Title: GGNBP2 (Gametogenetin-binding protein 2) in Homo sapiens

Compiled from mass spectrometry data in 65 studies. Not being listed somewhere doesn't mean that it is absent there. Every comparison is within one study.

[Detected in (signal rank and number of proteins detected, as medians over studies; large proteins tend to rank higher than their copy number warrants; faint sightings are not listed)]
HPAC cells [#2200 of 6100 (1 study)]
HaCaT cells [#2700 of 6600 (1 study)]
LM2 cells [#3200 of 7400 (1 study)]
HaCaT cells (Homo sapiens with Human alphaherpesvirus 1) [#3100 of 6600 (1 study)]
HFFF-TERT fibroblasts (Homo sapiens with human cytomegalovirus) [#2900 of 5800 (1 study)]
HT-1080 cells [#4000 of 8900 (1 study)]
aortic endothelial cells [#4000 of 8600 (1 study)]
RKO cells [#3900 of 7000 (1 study)]
SW1990 cells [#4000 of 7000 (1 study)]
RC-K8 cells [#4200 of 7800 (1 study)]
MFM223 and MDA-MB-231 cells [#4000 of 6900 (1 study)]
HUVEC [#4500 of 8500 (1 study)]
lung endothelial cells [#4500 of 8500 (1 study)]
Jurkat cells [#4300 of 7700 (1 study)]
HT-29 cells [#4100 of 6800 (1 study)]
brain endothelial cells [#4600 of 8500 (1 study)]
kidney endothelial cells [#4700 of 8500 (1 study)]
MDA-MB-231 cells [#4300 of 7000 (2 studies, 4200 to 4400)]
cardiac endothelial cells [#4700 of 8400 (1 study)]
K029A cells [#4000 of 6300 (1 study)]
liver endothelial cells [#4800 of 8400 (1 study)]
MIA PaCa-2 cells [#4100 of 6100 (1 study)]
NCI-H660 cells [#5100 of 9500 (1 study)]
SUM159PT cells [#4200 of 6400 (1 study)]
A549 cells [#4700 of 7800 (2 studies, 4100 to 5400)]
pancreatic cancer cells [#4500 of 7000 (2 studies, 3900 to 5100)]
THP-1 cells [#4600 of 7100 (1 study)]
H460 cells [#4400 of 6500 (1 study)]
KBM-7 cells [#4800 of 7500 (1 study)]
MM.1S cells [#5100 of 8300 (1 study)]
Flp-In T-REx 293 cells [#5100 of 8300 (1 study)]
HEK293T cells [#4900 of 7700 (4 studies, 4100 to 6700)]
OCI-Ly1 cells [#5000 of 7900 (1 study)]
LNCaP cells [#5400 of 8800 (1 study)]
Calu-3 cells (Homo sapiens with Severe acute respiratory syndrome coronavirus 2) [#5000 of 7500 (2 studies, 4900 to 5000)]
iPSC-derived macrophages [#5500 of 9100 (1 study)]
lymphoma cell lines [#5500 of 9100 (1 study)]
Flp-In 293 cells [#5100 of 7700 (1 study)]
MDA-MB-468 cells [#6000 of 11000 (1 study)]
MD55A3 cells [#5100 of 7700 (1 study)]
blood outgrowth endothelial cells [#5300 of 8300 (1 study)]
1321N1 cells [#6100 of 11000 (1 study)]
HCT116 cells [#5500 of 8700 (3 studies, 3800 to 6000)]
22Rv1 cells [#5100 of 7300 (1 study)]
PC-3 cells [#5800 of 9000 (1 study)]
Huh7 cells [#6200 of 10000 (2 studies)]
HEK293 cells [#5900 of 9200 (3 studies, 5900 to 6300)]
embryoid bodies [#6100 of 9500 (1 study)]
D283 Med cells [#6200 of 9600 (1 study)]
induced pluripotent stem cells [#6300 of 9600 (2 studies, 6100 to 6500)]
SK-MEL-28 cells [#7000 of 11000 (1 study)]
LS180 cells [#7200 of 11000 (1 study)]

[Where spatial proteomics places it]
ribosome [Flp-In 293 cells]
nucleus (UniProt gives cytoplasmic vesicle) [U2OS cells]

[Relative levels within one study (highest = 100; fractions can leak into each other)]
HPAC cells 100, SW1990 cells 31, MIA PaCa-2 cells 23, AsPC-1 cells 9, down to Panc 10.05 cells 4

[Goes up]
MLN4924 (2 µM, 6 h) vs DMSO [human HEK293T cells]: 1.9x (n=3)
MLN4924 (2 µM, 24 h) vs DMSO [human HEK293T cells]: 2.7x (n=3)
MG132 vs DMSO in complete medium [human HEK293T cells]: 4x (n=4)
MG132 vs DMSO in cysteine-free medium [human HEK293T cells]: 2.7x (n=4)
MG132 (from 2 h after infection) vs no MG132, in vaccinia virus infection at 12 h [human HFFF-TERT fibroblasts]: 2x (n=3)
elesclomol with CuCl2 vs vehicle (DMSO) [human HT-1080 fibrosarcoma cells]: 2x (n=3)
8 uM Bortezomib (4 h) vs untreated, proliferative cells [human IMR90 lung fibroblasts]: 1.9x (n=4)
8 uM Bortezomib (4 h) vs untreated, senescent cells [human IMR90 lung fibroblasts]: 1.6x (n=4)
day 1 vs day 0 of neuronal differentiation [H9 human embryonic stem cells differentiating into induced neurons by NGN2 induction]: 1.5x (n=2)
day 6 vs day 0 of neuronal differentiation [H9 human embryonic stem cells differentiating into induced neurons by NGN2 induction]: 1.3x (n=2)
day 8 vs day 0 of neuronal differentiation [H9 human embryonic stem cells differentiating into induced neurons by NGN2 induction]: 1.3x (n=2)
day 10 vs day 0 of neuronal differentiation [H9 human embryonic stem cells differentiating into induced neurons by NGN2 induction]: 1.4x (n=2)
day 12 vs day 0 of neuronal differentiation [H9 human embryonic stem cells differentiating into induced neurons by NGN2 induction]: 1.4x (n=2)
3 nM carfilzomib (16 h) vs DMSO [human OPM2 multiple myeloma cells]: 1.6x (n=3)

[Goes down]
SARS-CoV-2 infection (24 h) vs uninfected [human A549-ACE2 cells]: 1.5x (n=2)
BI03058451 (1 µM, 24 h) vs DMSO [human HEK293 cells]: 1.4x (n=3)
cycloheximide (100 µg/ml, 24 h) vs DMSO [human HEK293 cells]: 2.3x (n=3)
CC-885 (1 µM, 24 h) vs DMSO [human HEK293 cells]: 1.5x (n=3)
hypoxia (1% O2, 1 week) vs normoxia (21% O2) [human HEK293 wild-type cells]: 1.8x (n=3)
chronic heat stress 39 °C for 4 days vs 37 °C, Hsp90β knockout [human HEK293T cells]: 1.7x (n=3)
cysteine-free medium vs complete medium (24 h) [human HEK293T cells]: 2.2x (n=4)
day 7 of neuronal induction vs undifferentiated iPSCs [human iPSC-derived cells carrying doxycycline-inducible NGN2, cultured feeder-free]: 1.6x (n=3)
day 60 vs day 5 of maturation, wild type [human iPSC-derived cardiomyocytes]: quantified only in WT day 5 (n=3)
day 14 of neuronal differentiation vs undifferentiated iPSCs [human KOLF2.1J iPSCs differentiated into neurons in culture]: 2.8x (n=5)
palbociclib (7 days) vs DMSO, in serum-containing medium [human MDA-MB-231 breast cancer cells]: 1.4x (n=2)
E14 (1 µM, 18 h) vs DMSO [human MM.1S multiple myeloma cells]: 1.7x (n=4)
PROTAC 5a1 plus PROTAC 43 pretreatment vs DMSO pretreatment, both followed by a1dj (10 nM, 2 h) [human MV4-11 leukemia cells]: 2.6x (n=4)
PRLX-93936 (500 nM, 10 h) vs DMSO [human PANC-1 pancreatic cancer cells]: 1.6x (n=3)
RMC-7977 (168 h) vs DMSO [human PANC-1 pancreatic cancer cells]: 1.6x (n=3)
day 3 vs day 0 of neuronal induction, 2D culture [human ReNcell neural stem cells differentiated into neurons]: 1.9x (n=2)
day 8 vs day 0 of neuronal induction, 2D culture [human ReNcell neural stem cells differentiated into neurons]: 1.6x (n=2)
day 18 vs day 0 of neuronal induction, 2D culture [human ReNcell neural stem cells differentiated into neurons]: 1.8x (n=2)
day 8 vs day 0 of neuronal induction, 3D culture [human ReNcell neural stem cells differentiated into neurons]: 1.4x (n=2)
differentiation for 10 days vs undifferentiated, wild type [human SH-SY5Y neuroblastoma cells]: 1.6x (n=3)

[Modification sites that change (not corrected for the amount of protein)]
S360 phosphorylation (Q9H3C7): DYRK1B-SFB overexpression (doxycycline, 36 h) vs DYRK1B control line [human RPE1 epithelial cells]: 2.2x lower (n=2)